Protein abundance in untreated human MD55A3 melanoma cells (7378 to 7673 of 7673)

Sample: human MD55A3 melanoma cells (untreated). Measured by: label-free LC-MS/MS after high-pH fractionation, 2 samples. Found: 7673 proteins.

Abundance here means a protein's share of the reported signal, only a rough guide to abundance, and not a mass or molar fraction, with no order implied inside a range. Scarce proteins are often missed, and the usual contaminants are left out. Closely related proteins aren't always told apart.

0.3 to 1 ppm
- ABHD2 Monoacylglycerol lipase ABHD2 [P08910]
- AHNAK2 Protein AHNAK2 [Q8IVF2]
- ANAPC16 Anaphase-promoting complex subunit 16 [Q96DE5]
- ANKRD18A Ankyrin repeat domain-containing protein 18A [Q8IVF6]
- ARMH3 Armadillo-like helical domain-containing protein 3 [Q5T2E6]
- ATP13A2 Polyamine-transporting ATPase 13A2 [Q9NQ11]
- BAZ2B Bromodomain adjacent to zinc finger domain protein 2B [Q9UIF8]
- BBS9 Protein PTHB1 [Q3SYG4]
- BCORL1 BCL-6 corepressor-like protein 1 [Q5H9F3]
- BRAP BRCA1-associated protein [Q7Z569]
- C6orf47 Uncharacterized protein C6orf47 [O95873]
- CASP6 Caspase-6 [P55212]
- CCDC149 Coiled-coil domain-containing protein 149 [Q6ZUS6]
- CCN1 CCN family member 1 [O00622]
- CCNT2 Cyclin-T2 [O60583]
- CEP83 Centrosomal protein of 83 kDa [Q9Y592]
- CHST3 Carbohydrate sulfotransferase 3 [Q7LGC8]
- CLIC6 Chloride intracellular channel protein 6 [Q96NY7]
- CNEP1R1 Nuclear envelope phosphatase-regulatory subunit 1 [Q8N9A8]
- CROT Peroxisomal carnitine O-octanoyltransferase [Q9UKG9]
- CYC1 Cytochrome c1, heme protein, mitochondrial [P08574]
- DBP D site-binding protein [Q10586]
- DESI1 Desumoylating isopeptidase 1 [Q6ICB0]
- DYNLT3 Dynein light chain Tctex-type 3 [P51808]
- EEIG2 EEIG family member 2 [Q5T8I3]
- ENDOV Endonuclease V [I3L0L4]
- ETFRF1 Electron transfer flavoprotein regulatory factor 1 [Q6IPR1]
- FAM177A1 Protein FAM177A1 [Q8N128]
- FANCA Fanconi anemia group A protein [O15360]
- FUZ Protein fuzzy homolog [Q9BT04]
- GLIPR2 Golgi-associated plant pathogenesis-related protein 1 [Q9H4G4]
- GNB5 Guanine nucleotide-binding protein subunit beta-5 [H0YNW7]
- GRK5 G protein-coupled receptor kinase 5 [P34947]
- GTF2IRD2/GTF2IRD2B General transcription factor II-I repeat domain-containing protein 2A [Q86UP8]
- HOXC5 Homeobox protein Hox-C5 [Q00444]
- IQCB1 IQ calmodulin-binding motif-containing protein 1 [Q15051]
- JAKMIP3 Janus kinase and microtubule-interacting protein 3 [Q5VZ66]
- KIFBP KIF-binding protein [Q96EK5]
- KLHDC8B Kelch domain-containing protein 8B [Q8IXV7]
- KLHL26 Kelch-like protein 26 [Q53HC5]
- LMBRD1 Lysosomal cobalamin transport escort protein LMBD1 [Q9NUN5]
- LRP10 Low-density lipoprotein receptor-related protein 10 [Q7Z4F1]
- LRP8 Low-density lipoprotein receptor-related protein 8 [Q14114]
- LRRC1 Leucine-rich repeat-containing protein 1 [Q9BTT6]
- LRRC14 Leucine-rich repeat-containing protein 14 [Q15048]
- MAOB Amine oxidase [flavin-containing] B [P27338]
- MAP2K5 Dual specificity mitogen-activated protein kinase kinase 5 [Q13163]
- MB21D2 Nucleotidyltransferase MB21D2 [Q8IYB1]
- MECOM Histone-lysine N-methyltransferase MECOM [Q03112]
- MINDY2 Ubiquitin carboxyl-terminal hydrolase MINDY-2 [Q8NBR6]
- MLIP Muscular LMNA-interacting protein [Q5VWP3]
- MPP2 MAGUK p55 subfamily member 2 [Q14168]
- MSRB1 Methionine-R-sulfoxide reductase B1 [Q9NZV6]
- NAPEPLD N-acyl-phosphatidylethanolamine-hydrolyzing phospholipase D [Q6IQ20]
- PARP8 Protein mono-ADP-ribosyltransferase PARP8 [Q8N3A8]
- PDK3 [Pyruvate dehydrogenase (acetyl-transferring)] kinase isozyme 3, mitochondrial [Q15120]
- PHKB Phosphorylase b kinase regulatory subunit [I3L213]
- PIGX GPI alpha-1,4-mannosyltransferase I, stabilizing subunit [Q8TBF5]
- PKNOX2 Homeobox protein PKNOX2 [Q96KN3]
- PLEKHA5 Pleckstrin homology domain-containing family A member 5 [Q9HAU0]
- PLEKHH3 Pleckstrin homology domain-containing family H member 3 [Q7Z736]
- PODXL2 Podocalyxin-like protein 2 [Q9NZ53]
- PPP3CC Serine/threonine-protein phosphatase 2B catalytic subunit gamma isoform [P48454]
- PPT2 Lysosomal thioesterase PPT2 [Q9UMR5]
- PTX3 Pentraxin-related protein PTX3 [P26022]
- RAD9A Cell cycle checkpoint control protein RAD9A [Q99638]
- REX1BD Required for excision 1-B domain-containing protein [Q96EN9]
- RGS20 Regulator of G-protein signaling 20 [O76081]
- RNF149 E3 ubiquitin-protein ligase RNF149 [Q8NC42]
- SECISBP2 Selenocysteine insertion sequence-binding protein 2 [Q96T21]
- SH3BP5 SH3 domain-binding protein 5 [O60239]
- SLF1 SMC5-SMC6 complex localization factor protein 1 [Q9BQI6]
- SLITRK6 SLIT and NTRK-like protein 6 [Q9H5Y7]
- SORBS2 Sorbin and SH3 domain-containing protein 2 [A0A3B3ITL8]
- SPIN2B/SPIN2A Spindlin-2B [Q9BPZ2]
- STAG3 Cohesin subunit SA-3 [Q9UJ98]
- STARD3NL STARD3 N-terminal-like protein [O95772]
- TBC1D12 TBC1 domain family member 12 [O60347]
- TBC1D7 TBC1 domain family member 7 [Q9P0N9]
- TBRG1 Transforming growth factor beta regulator 1 [Q3YBR2]
- TCFL5 Transcription factor-like 5 protein [Q9UL49]
- TCTN3 Tectonic-3 [Q6NUS6]
- TIMM22 Mitochondrial import inner membrane translocase subunit Tim22 [Q9Y584]
- TRIM16/TRIM16L Tripartite motif-containing protein 16 [O95361]
- TRIM23 E3 ubiquitin-protein ligase TRIM23 [P36406]
- UBE2E1 Ubiquitin-conjugating enzyme E2 E1 [P51965]
- UBE2E3/UBE2E2 Ubiquitin-conjugating enzyme E2 E3 [Q969T4]
- UMAD1 UBAP1-MVB12-associated (UMA)-domain containing protein 1 [C9J7I0]
- VCAN Versican core protein [P13611]
- ZBTB10 Zinc finger and BTB domain-containing protein 10 [Q96DT7]
- ZBTB43 Zinc finger and BTB domain-containing protein 43 [O43298]
- ZC3H12C Probable ribonuclease ZC3H12C [Q9C0D7]
- ZMYM1 Zinc finger MYM-type protein 1 [Q5SVZ6]
- ZNF174 Zinc finger protein 174 [Q15697]
- ZNF189 Zinc finger protein 189 [O75820]
- ZNF28/ZNF888/ZNF468 Zinc finger protein 28 [P17035]
- ZNF280B Zinc finger protein 280B [Q86YH2]
- ZNF567 Zinc finger protein 567 [Q8N184]
- ZNF614 Zinc finger protein 614 [Q8N883]
- ZNF721 Zinc finger protein 721 [Q8TF20]
- ZNF813/ZNF761 Zinc finger protein 813 [Q6ZN06]

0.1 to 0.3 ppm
- ALG3 Dol-P-Man:Man(5)GlcNAc(2)-PP-Dol alpha-1,3-mannosyltransferase [Q92685]
- APOE Apolipoprotein E [P02649]
- APOL3 Apolipoprotein L3 [O95236]
- APOL6 Apolipoprotein L6 [Q9BWW8]
- ARHGAP32 Rho GTPase-activating protein 32 [A7KAX9]
- ARRDC2 Arrestin domain-containing protein 2 [Q8TBH0]
- ATG14 Beclin 1-associated autophagy-related key regulator [Q6ZNE5]
- ATOH8 Transcription factor ATOH8 [Q96SQ7]
- ATP11C Phospholipid-transporting ATPase IG [Q8NB49]
- BRWD3 Bromodomain and WD repeat-containing protein 3 [Q6RI45]
- C17orf75 Protein Njmu-R1 [Q9HAS0]
- C2orf74 Uncharacterized protein C2orf74 [A8MZ97]
- CCDC18 Coiled-coil domain-containing protein 18 [Q5T9S5]
- CDKN1C Cyclin-dependent kinase inhibitor 1C [P49918]
- CEP104 Centrosomal protein of 104 kDa [O60308]
- CEP15 Centrosomal protein 15 [Q9HBI5]
- CEP68 Centrosomal protein of 68 kDa [Q76N32]
- CEP85L Centrosomal protein of 85 kDa-like [Q5SZL2]
- CES2 Cocaine esterase [O00748]
- CLIC2 Chloride intracellular channel protein 2 [O15247]
- CUBN Cubilin [O60494]
- DBF4 Protein DBF4 homolog A [Q9UBU7]
- DCAF5 DDB1- and CUL4-associated factor 5 [Q96JK2]
- DCBLD1 Discoidin, CUB and LCCL domain-containing protein 1 [Q8N8Z6]
- DEAF1 Deformed epidermal autoregulatory factor 1 homolog [O75398]
- DENND5B DENN domain-containing protein 5B [Q6ZUT9]
- DMTN Dematin [Q08495]
- DOP1A Protein DOP1A [Q5JWR5]
- DVL3 Segment polarity protein dishevelled homolog DVL-3 [Q92997]
- DYNLL2 Dynein light chain 2, cytoplasmic [Q96FJ2]
- EFCAB14 EF-hand calcium-binding domain-containing protein 14 [O75071]
- EGR1 Early growth response protein 1 [P18146]
- ELL2 RNA polymerase II elongation factor ELL2 [O00472]
- ENTPD5 Nucleoside diphosphate phosphatase ENTPD5 [O75356]
- EOGT EGF domain-specific O-linked N-acetylglucosamine transferase [Q5NDL2]
- ETV4 ETS translocation variant 4 [P43268]
- EVL Ena/VASP-like protein [Q9UI08]
- FAM118A Protein FAM118A [Q9NWS6]
- FAM135A Protein FAM135A [Q9P2D6]
- FAM204A Protein FAM204A [Q9H8W3]
- FASTK Fas-activated serine/threonine kinase [Q14296]
- FBN2 Fibrillin-2 [P35556]
- FOXC2 Forkhead box protein C2 [Q99958]
- FOXN2 Forkhead box protein N2 [P32314]
- GNG5 Guanine nucleotide-binding protein G(I)/G(S)/G(O) subunit gamma-5 [P63218]
- GPAT4 Glycerol-3-phosphate acyltransferase 4 [Q86UL3]
- GSPT2 Eukaryotic peptide chain release factor GTP-binding subunit ERF3B [Q8IYD1]
- H7C0S8 RPOL4c domain-containing protein
- HOXD8 Homeobox protein Hox-D8 [P13378]
- HYLS1 Centriolar and ciliogenesis-associated protein HYLS1 [Q96M11]
- ID4 DNA-binding protein inhibitor ID-4 [P47928]
- IL17RA Interleukin-17 receptor A [Q96F46]
- INTS2 Integrator complex subunit 2 [Q9H0H0]
- IREB2 Iron-responsive element-binding protein 2 [P48200]
- ITPRIP Inositol 1,4,5-trisphosphate receptor-interacting protein [Q8IWB1]
- KCTD1 BTB/POZ domain-containing protein KCTD1 [A0A2U3U043]
- KLF10 Krueppel-like factor 10 [Q13118]
- KLF12 Krueppel-like factor 12 [Q9Y4X4]
- KLHL8 Kelch-like protein 8 [Q9P2G9]
- LAMC3 Laminin subunit gamma-3 [Q9Y6N6]
- LATS2 Serine/threonine-protein kinase LATS2 [Q9NRM7]
- LMF2 Lipase maturation factor 2 [Q9BU23]
- LRIG2 Leucine-rich repeats and immunoglobulin-like domains protein 2 [O94898]
- LSM11 U7 snRNA-associated Sm-like protein LSm11 [P83369]
- LURAP1 Leucine rich adaptor protein 1 [Q96LR2]
- MFGE8 Lactadherin [Q08431]
- MKNK1 MAP kinase-interacting serine/threonine-protein kinase 1 [A0A499FJS1]
- MMP2 72 kDa type IV collagenase [P08253]
- MON1A Vacuolar fusion protein MON1 homolog A [Q86VX9]
- MPP3 MAGUK p55 subfamily member 3 [Q13368]
- MTMR14 Phosphatidylinositol-3,5-bisphosphate 3-phosphatase MTMR14 [Q8NCE2]
- NDUFA11 NADH dehydrogenase [ubiquinone] 1 alpha subcomplex subunit 11 [Q86Y39]
- NRBP2 Nuclear receptor-binding protein 2 [Q9NSY0]
- NRDE2 Nuclear exosome regulator NRDE2 [Q9H7Z3]
- NRG1 Pro-neuregulin-1, membrane-bound isoform [Q02297]
- NT5C2 Cytosolic purine 5'-nucleotidase [P49902]
- OXNAD1 Oxidoreductase NAD-binding domain-containing protein 1 [Q96HP4]
- PACRGL PACRG-like protein [Q8N7B6]
- PAOX Peroxisomal N(1)-acetyl-spermine/spermidine oxidase [Q6QHF9]
- PBLD Phenazine biosynthesis-like domain-containing protein [P30039]
- PER2 Period circadian protein homolog 2 [O15055]
- PHC1 Polyhomeotic-like protein 1 [P78364]
- PIM3 Serine/threonine-protein kinase pim-3 [Q86V86]
- PIP5K1A Phosphatidylinositol 4-phosphate 5-kinase type-1 alpha [Q99755]
- PKD1 Polycystin-1 [P98161]
- PLA2G4C Cytosolic phospholipase A2 gamma [Q9UP65]
- PRDM4 PR domain zinc finger protein 4 [Q9UKN5]
- PRSS12 Neurotrypsin [P56730]
- PSEN2 Presenilin-2 [P49810]
- PTPN21 Tyrosine-protein phosphatase non-receptor type 21 [Q16825]
- PTPN3 Tyrosine-protein phosphatase non-receptor type 3 [P26045]
- RAP1GAP2 Rap1 GTPase-activating protein 2 [Q684P5]
- RAPGEF1 Rap guanine nucleotide exchange factor 1 [Q13905]
- RASSF5 Ras association domain-containing protein 5 [Q8WWW0]
- RELN Reelin [P78509]
- RGS12 Regulator of G-protein signaling 12 [O14924]
- RGS14 Regulator of G-protein signaling 14 [O43566]
- RIC1 Guanine nucleotide exchange factor subunit RIC1 [Q4ADV7]
- RNF8 E3 ubiquitin-protein ligase RNF8 [O76064]
- RPP40 Ribonuclease P protein subunit p40 [O75818]
- RTL10 Protein Bop [Q7L3V2]
- RTTN Rotatin [Q86VV8]
- SELENOS Selenoprotein S [Q9BQE4]
- SESTD1 SEC14 domain and spectrin repeat-containing protein 1 [Q86VW0]
- SFI1 Protein SFI1 homolog [A8K8P3]
- SGSM3 Small G protein signaling modulator 3 [Q96HU1]
- SIPA1L1 Signal-induced proliferation-associated 1-like protein 1 [O43166]
- SNAPC3 snRNA-activating protein complex subunit 3 [Q92966]
- SOX21/SOX1 Transcription factor SOX-21 [Q9Y651]
- SPATA13 Spermatogenesis-associated protein 13 [Q96N96]
- SPATC1L Speriolin-like protein [Q9H0A9]
- SPEG Striated muscle preferentially expressed protein kinase [Q15772]
- SPRYD4 SPRY domain-containing protein 4 [Q8WW59]
- SQLE Squalene monooxygenase [Q14534]
- SRPX Sushi repeat-containing protein SRPX [P78539]
- ST3GAL1 CMP-N-acetylneuraminate-beta-galactosamide-alpha-2,3-sialyltransferase 1 [Q11201]
- STARD4 StAR-related lipid transfer protein 4 [Q96DR4]
- STK17B Serine/threonine-protein kinase 17B [O94768]
- STRIP2 Striatin-interacting protein 2 [Q9ULQ0]
- SYBU Syntabulin [Q9NX95]
- TAPBPL Tapasin-related protein [Q9BX59]
- TBC1D8B TBC1 domain family member 8B [Q0IIM8]
- TCTN2 Tectonic-2 [Q96GX1]
- TDRD9 ATP-dependent RNA helicase TDRD9 [Q8NDG6]
- TENT5A Terminal nucleotidyltransferase 5A [Q96IP4]
- TFPI Tissue factor pathway inhibitor [P10646]
- TIGD1 Tigger transposable element-derived protein 1 [Q96MW7]
- TIPARP Protein mono-ADP-ribosyltransferase TIPARP [Q7Z3E1]
- TLNRD1 Talin rod domain-containing protein 1 [Q9H1K6]
- TMEM134 Transmembrane protein 134 [Q9H6X4]
- TNFAIP8 Tumor necrosis factor alpha-induced protein 8 [O95379]
- TNFRSF1B Tumor necrosis factor receptor superfamily member 1B [P20333]
- TOGARAM1 TOG array regulator of axonemal microtubules protein 1 [Q9Y4F4]
- TRIM22 E3 ubiquitin-protein ligase TRIM22 [Q8IYM9]
- TRO Trophinin [Q12816]
- TRPV4 Transient receptor potential cation channel subfamily V member 4 [Q9HBA0]
- TSKU Tsukushi [Q8WUA8]
- TTPAL Alpha-tocopherol transfer protein-like [Q9BTX7]
- UBXN2B UBX domain-containing protein 2B [Q14CS0]
- VCPKMT Protein N-lysine methyltransferase METTL21D [Q9H867]
- WLS Protein wntless homolog [Q5T9L3]
- ZBED5 Zinc finger BED domain-containing protein 5 [Q49AG3]
- ZBTB4 Zinc finger and BTB domain-containing protein 4 [Q9P1Z0]
- ZBTB40 Zinc finger and BTB domain-containing protein 40 [Q9NUA8]
- ZBTB41 Zinc finger and BTB domain-containing protein 41 [Q5SVQ8]
- ZC3H12A Endoribonuclease ZC3H12A [Q5D1E8]
- ZCCHC4 rRNA N(6)-adenosine-methyltransferase ZCCHC4 [Q9H5U6]
- ZFP90 Zinc finger protein 90 homolog [Q8TF47]
- ZFTA Zinc finger translocation-associated protein [C9JLR9]
- ZFYVE28 Lateral signaling target protein 2 homolog [Q9HCC9]
- ZGRF1 5'-3' DNA helicase ZGRF1 [Q86YA3]
- ZNF2 Zinc finger protein 2 [Q9BSG1]
- ZNF239 Zinc finger protein 239 [Q16600]
- ZNF263 Zinc finger protein 263 [O14978]
- ZNF275 Zinc finger protein 275 [Q9NSD4]
- ZNF319 Zinc finger protein 319 [Q9P2F9]
- ZNF397 Zinc finger protein 397 [Q8NF99]
- ZNF485 Zinc finger protein 485 [Q8NCK3]
- ZNF527 Zinc finger protein 527 [Q8NB42]
- ZNF696 Zinc finger protein 696 [Q9H7X3]
- ZNF710 Zinc finger protein 710 [Q8N1W2]
- ZNF829/ZNF383 Zinc finger protein 829 [Q3KNS6]

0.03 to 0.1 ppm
- ABLIM3 Actin-binding LIM protein 3 [O94929]
- AMER1 APC membrane recruitment protein 1 [Q5JTC6]
- ATP6V1E2 V-type proton ATPase subunit E 2 [Q96A05]
- BHLHE41 Class E basic helix-loop-helix protein 41 [Q9C0J9]
- BRAF Serine/threonine-protein kinase B-raf [P15056]
- C11orf96 Uncharacterized protein C11orf96 [Q7Z7L8]
- CARD10 Caspase recruitment domain-containing protein 10 [Q9BWT7]
- CIITA MHC class II transactivator [P33076]
- CRY2 Cryptochrome-2 [Q49AN0]
- CSRNP1 Cysteine/serine-rich nuclear protein 1 [Q96S65]
- GBP3 Guanylate-binding protein 3 [Q9H0R5]
- IFI27 Interferon alpha-inducible protein 27, mitochondrial [P40305]
- LONRF3 LON peptidase N-terminal domain and RING finger protein 3 [Q496Y0]
- LRP5 Low-density lipoprotein receptor-related protein 5 [O75197]
- MT1G Metallothionein-1G [P13640]
- NNMT Nicotinamide N-methyltransferase [P40261]
- NTAQ1 Protein N-terminal glutamine amidohydrolase [Q96HA8]
- OASL 2'-5'-oligoadenylate synthase-like protein [Q15646]
- PPP1R14C Protein phosphatase 1 regulatory subunit 14C [Q8TAE6]
- SLC20A2 Sodium-dependent phosphate transporter 2 [Q08357]
- SLC2A13 Proton myo-inositol cotransporter [Q96QE2]
- SOCS3 Suppressor of cytokine signaling 3 [O14543]
- SSBP3 Single-stranded DNA-binding protein 3 [Q9BWW4]
- TIGD5 Tigger transposable element-derived protein 5 [Q53EQ6]
- TMUB2 Transmembrane and ubiquitin-like domain-containing protein 2 [Q71RG4]
- TNIP2 TNFAIP3-interacting protein 2 [Q8NFZ5]
- URB2 Unhealthy ribosome biogenesis protein 2 homolog [Q14146]
- VEGFA Vascular endothelial growth factor A [A0A0A0MR43]
- ZNF354B Zinc finger protein 354B [Q96LW1]
- ZNF618 Zinc finger protein 618 [Q5T7W0]
- ZNF808 Zinc finger protein 808 [Q8N4W9]
- ZSWIM6 Zinc finger SWIM domain-containing protein 6 [Q9HCJ5]

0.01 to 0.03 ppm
- CSF1 Macrophage colony-stimulating factor 1 [P09603]